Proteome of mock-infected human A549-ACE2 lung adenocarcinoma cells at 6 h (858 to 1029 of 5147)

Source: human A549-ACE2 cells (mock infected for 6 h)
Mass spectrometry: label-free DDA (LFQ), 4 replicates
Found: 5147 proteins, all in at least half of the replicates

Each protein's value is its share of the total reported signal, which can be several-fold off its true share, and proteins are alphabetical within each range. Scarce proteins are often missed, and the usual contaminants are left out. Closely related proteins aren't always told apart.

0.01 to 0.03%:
gene	description
AASDHPPT	L-aminoadipate-semialdehyde dehydrogenase-phosphopantetheinyl transferase
ABCF1	ATP-binding cassette sub-family F member 1
ACADM	Medium-chain specific acyl-CoA dehydrogenase, mitochondrial
AGK	Acylglycerol kinase, mitochondrial
AGPS	Alkyldihydroxyacetonephosphate synthase, peroxisomal
ALDH1B1	Aldehyde dehydrogenase X, mitochondrial
ALDH9A1	4-trimethylaminobutyraldehyde dehydrogenase
ANXA4	Annexin A4
ANXA7	Annexin A7
ARF4	ADP-ribosylation factor 4
ARPC4	Actin-related protein 2/3 complex subunit 4
ATP5F1C	ATP synthase F(1) complex subunit gamma, mitochondrial
ATP5F1D	ATP synthase F(1) complex subunit delta, mitochondrial
ATP5PD	ATP synthase peripheral stalk subunit d, mitochondrial
BAG6	Large proline-rich protein BAG6
BYSL	Bystin
CAPN2	Calpain-2 catalytic subunit
CARHSP1	Calcium-regulated heat-stable protein 1
CARS1	Cysteine--tRNA ligase, cytoplasmic
CCAR1	Cell division cycle and apoptosis regulator protein 1
CCDC124	Coiled-coil domain-containing protein 124
CIRBP	Cold-inducible RNA-binding protein
CLIC4	Chloride intracellular channel protein 4
CMPK1	UMP-CMP kinase
CNOT1	CCR4-NOT transcription complex subunit 1
CNPY2	Protein canopy homolog 2
COPS2	COP9 signalosome complex subunit 2
CORO1C	Coronin-1C
CRIP1	Cysteine-rich protein 1
CSTF2	Cleavage stimulation factor subunit 2
CTNNBL1	Beta-catenin-like protein 1
CTNND1	Catenin delta-1
CTSD	Cathepsin D
CUL1	Cullin-1
CYC1	Cytochrome c1, heme protein, mitochondrial
CYCS	Cytochrome c
DARS2	Aspartate--tRNA ligase, mitochondrial
DDX42	ATP-dependent RNA helicase DDX42
DKC1	H/ACA ribonucleoprotein complex subunit DKC1
DNM1L	Dynamin-1-like protein
DPY30	Protein dpy-30 homolog
DRG1	Developmentally-regulated GTP-binding protein 1
DTYMK	Thymidylate kinase
DYNC1LI1	Cytoplasmic dynein 1 light intermediate chain 1
ECH1	Delta(3,5)-Delta(2,4)-dienoyl-CoA isomerase, mitochondrial
EDC4	Enhancer of mRNA-decapping protein 4
EHD1	EH domain-containing protein 1
EIF2A	Eukaryotic translation initiation factor 2A
ELOB	Elongin-B
EMD	Emerin
ENAH	Protein enabled homolog
EPHX1	Epoxide hydrolase 1
ESYT1	Extended synaptotagmin-1
EXOSC10	Exosome complex component 10
FAM50A	Protein FAM50A
FKBP10	Peptidyl-prolyl cis-trans isomerase FKBP10
FUBP3	Far upstream element-binding protein 3
FUS	RNA-binding protein FUS
GFM1	Elongation factor G, mitochondrial
GFPT1	Glutamine--fructose-6-phosphate aminotransferase [isomerizing] 1
GLS	Glutaminase kidney isoform, mitochondrial
GNL3	Guanine nucleotide-binding protein-like 3
GPS1	COP9 signalosome complex subunit 1
GRB2	Growth factor receptor-bound protein 2
GRWD1	Glutamate-rich WD repeat-containing protein 1
H1-10	Histone H1.10
H2BC13/H2BC1	Histone H2B type 1-L
H2BC26	Histone H2B type 3-B
HDAC2	Histone deacetylase 2
HK1	Hexokinase-1
HMGCS1	Hydroxymethylglutaryl-CoA synthase, cytoplasmic
IDI1	Isopentenyl-diphosphate Delta-isomerase 1
IPO9	Importin-9
IRS4	Insulin receptor substrate 4
ITGB1	Integrin beta-1
KPNA4	Importin subunit alpha-3
LASP1	LIM and SH3 domain protein 1
LMAN1	Protein ERGIC-53
LMAN2	Vesicular integral-membrane protein VIP36
LONP1	Lon protease homolog, mitochondrial
LRRC47	Leucine-rich repeat-containing protein 47
MAPK1	Mitogen-activated protein kinase 1
MCMBP	Mini-chromosome maintenance complex-binding protein
MCTS1	Malignant T-cell-amplified sequence 1
MDC1	Mediator of DNA damage checkpoint protein 1
MDN1	Midasin
METAP1	Methionine aminopeptidase 1
METAP2	Methionine aminopeptidase 2
MRTO4	mRNA turnover protein 4 homolog
MT-CO2	Cytochrome c oxidase subunit 2
MTA2	Metastasis-associated protein MTA2
MTCH2	Mitochondrial carrier homolog 2
MYO1C	Unconventional myosin-Ic
NAA10	N-alpha-acetyltransferase 10
NAA50	N-alpha-acetyltransferase 50
NAP1L4	Nucleosome assembly protein 1-like 4
NAPA	Alpha-soluble NSF attachment protein
NCAPG	Condensin complex subunit 3
NDUFS1	NADH-ubiquinone oxidoreductase 75 kDa subunit, mitochondrial
NPM3	Nucleoplasmin-3
NSF	Vesicle-fusing ATPase
NSFL1C	NSFL1 cofactor p47
NT5DC1	5'-nucleotidase domain-containing protein 1
NUP133	Nuclear pore complex protein Nup133
NUP155	Nuclear pore complex protein Nup155
NUP98	Nuclear pore complex protein Nup98-Nup96
OGT	UDP-N-acetylglucosamine--peptide N-acetylglucosaminyltransferase 110 kDa subunit
PAFAH1B3	Platelet-activating factor acetylhydrolase IB subunit alpha1
PAK2	Serine/threonine-protein kinase PAK 2
PES1	Pescadillo homolog
PFDN5	Prefoldin subunit 5
PIN1	Peptidyl-prolyl cis-trans isomerase NIMA-interacting 1
PIN4	Peptidyl-prolyl cis-trans isomerase NIMA-interacting 4
PITRM1	Presequence protease, mitochondrial
PLIN3	Perilipin-3
POLR2B	DNA-directed RNA polymerase II subunit RPB2
POLR2E	DNA-directed RNA polymerases I, II, and III subunit RPABC1
PPID	Peptidyl-prolyl cis-trans isomerase D
PRPF31	U4/U6 small nuclear ribonucleoprotein Prp31
PRPF40A	Pre-mRNA-processing factor 40 homolog A
PSMB6	Proteasome subunit beta type-6
PSMD14	26S proteasome non-ATPase regulatory subunit 14
PSMD4	26S proteasome non-ATPase regulatory subunit 4
PSPC1	Paraspeckle component 1
PYGB	Glycogen phosphorylase, brain form
RAD50	DNA repair protein RAD50
RAVER1	Ribonucleoprotein PTB-binding 1
RBM12	RNA-binding protein 12
RCN2	Reticulocalbin-2
RO60	RNA-binding protein RO60
RPA3	Replication protein A 14 kDa subunit
RPS27	Small ribosomal subunit protein eS27
RPS29	Small ribosomal subunit protein uS14
SARNP	SAP domain-containing ribonucleoprotein
SF3B5	Splicing factor 3B subunit 5
SKIC8	Superkiller complex protein 8
SLC25A13	Electrogenic aspartate/glutamate antiporter SLC25A13, mitochondrial
SLIRP	SRA stem-loop-interacting RNA-binding protein, mitochondrial
SLK	STE20-like serine/threonine-protein kinase
SNRPB/SNRPN	Small nuclear ribonucleoprotein-associated proteins B and B'
SNRPC	U1 small nuclear ribonucleoprotein C
SNX2	Sorting nexin-2
SRPRB	Signal recognition particle receptor subunit beta
STAU1	Double-stranded RNA-binding protein Staufen homolog 1
STT3A	Dolichyl-diphosphooligosaccharide--protein glycosyltransferase subunit STT3A
SUB1	Activated RNA polymerase II transcriptional coactivator p15
SUGT1	Protein SGT1 homolog
SUPT5H	Transcription elongation factor SPT5
SYAP1	Synapse-associated protein 1
TBCE	Tubulin-specific chaperone E
TCERG1	Transcription elongation regulator 1
THOC3	THO complex subunit 3
TIPRL	TIP41-like protein
TPD52L2	Tumor protein D54
TPM1	Tropomyosin alpha-1 chain
TRMT10C	tRNA methyltransferase 10 homolog C
TSNAX	Translin-associated protein X
TUBG1/TUBG2	Tubulin gamma-1 chain
TXNL1	Thioredoxin-like protein 1
UBA6	Ubiquitin-like modifier-activating enzyme 6
UBE2K	Ubiquitin-conjugating enzyme E2 K
UBE2O	(E3-independent) E2 ubiquitin-conjugating enzyme
UCK2	Uridine-cytidine kinase 2
UMPS	Uridine 5'-monophosphate synthase
UQCRFS1/UQCRFS1P1	Cytochrome b-c1 complex subunit Rieske, mitochondrial
USP39	Ubiquitin carboxyl-terminal hydrolase 39
USP9X	Ubiquitin carboxyl-terminal hydrolase 9X
VAPA	Vesicle-associated membrane protein-associated protein A
VAT1	Synaptic vesicle membrane protein VAT-1 homolog
WDR77	Methylosome protein WDR77
XRN2	5'-3' exoribonuclease 2
ZNF207	BUB3-interacting and GLEBS motif-containing protein ZNF207